**GFAP (Glial fibrillary acidic protein), Bos taurus**

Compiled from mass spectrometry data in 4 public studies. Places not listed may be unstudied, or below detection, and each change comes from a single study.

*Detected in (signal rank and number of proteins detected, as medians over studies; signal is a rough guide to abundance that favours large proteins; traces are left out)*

arcuate nucleus | rank 2 of 4300 (1 study)
cerebral cortex | rank 11 of 1200 (1 study)
vitreous humor | rank 690 of 1200 (1 study)

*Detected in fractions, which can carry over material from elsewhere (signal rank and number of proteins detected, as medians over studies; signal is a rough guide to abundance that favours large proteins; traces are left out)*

rod outer segments, membranes | rank 260 of 2900 (1 study)